upf1 (UPF1 regulator of nonsense transcripts homolog) in Xenopus tropicalis

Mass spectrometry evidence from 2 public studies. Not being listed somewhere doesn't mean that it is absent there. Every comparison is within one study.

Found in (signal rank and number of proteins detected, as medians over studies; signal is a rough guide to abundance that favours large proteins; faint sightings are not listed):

toe tip [rank 360 of 2300 (1 study)]
toe tip with claw [rank 670 of 2100 (1 study)]
embryo [rank 1100 of 1900 (1 study)]
back skin [rank 1200 of 2100 (1 study)]

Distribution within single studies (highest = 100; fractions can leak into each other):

toe tip 100, toe tip with claw 35, back skin 6

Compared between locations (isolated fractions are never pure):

Xenopus tropicalis | clawless outer toe tips vs back skin | 8.4x higher (n=3)
Xenopus tropicalis | clawed inner toe tips vs back skin | 4.3x higher (n=3)